PF3D7_1145100 Coatomer subunit gamma in Plasmodium falciparum

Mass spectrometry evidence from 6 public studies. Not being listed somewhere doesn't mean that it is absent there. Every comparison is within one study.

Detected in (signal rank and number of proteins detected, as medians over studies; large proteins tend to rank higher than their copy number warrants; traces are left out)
* gametocytes — rank 370 of 4300 (1 study)
* stage V gametocytes — rank 410 of 2300 (1 study)
* cultured cells — rank 720 of 3800 (2 studies, 670 to 760)
* asexual blood stage (Plasmodium falciparum with Homo sapiens) — rank 1600 of 5900 (1 study)
* cultured cells (Plasmodium falciparum with Homo sapiens) — rank 1200 of 2500 (1 study)

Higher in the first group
* Plasmodium falciparum IGP2 gametocytes in cultured human red blood cells | DPL deletion vs wild type, day 9 | 1.5x (n=4)

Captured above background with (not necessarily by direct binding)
* streptavidin pull-downs from asynchronous blood-stage Plasmodium falciparum parasites with endogenously tagged AP1 mu subunit and N-terminally fused miniTurbo | rapalog vs no rapalog (N-terminal miniTurbo) | 2.3x (n=2)